Title: Os05g0509200 protein (Os05g0509200) in Oryza sativa [Q6L4W7]

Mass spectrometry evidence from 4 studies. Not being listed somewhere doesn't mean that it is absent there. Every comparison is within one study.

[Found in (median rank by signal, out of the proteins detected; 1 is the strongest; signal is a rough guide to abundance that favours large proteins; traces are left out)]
* shoot; no. 660 of 4300 (1 study)
* shoot (Oryza sativa with Rhizoctonia solani); no. 680 of 4300 (1 study)
* leaf; no. 2000 of 8200 (2 studies, 1600 to 2500)
* seedling; no. 2300 of 4200 (1 study)

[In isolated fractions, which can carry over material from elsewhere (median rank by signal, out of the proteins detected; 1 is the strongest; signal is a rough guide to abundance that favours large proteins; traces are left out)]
* shoot, extracellular vesicles (Oryza sativa with Rhizoctonia solani); no. 380 of 3300 (1 study)
* shoot, extracellular vesicles; no. 610 of 3900 (1 study)